# SPATA18 – Mitochondria-eating protein in Sus scrofa

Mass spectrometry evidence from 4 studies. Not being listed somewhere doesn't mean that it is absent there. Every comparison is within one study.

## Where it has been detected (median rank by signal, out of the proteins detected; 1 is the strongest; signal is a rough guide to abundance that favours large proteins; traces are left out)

* sperm	rank 79 of 1800 (1 study)
* sperm	rank 100 of 1700 (1 study)
* endometrium	rank 2100 of 5100 (1 study)
* lung	rank 2700 of 4600 (1 study)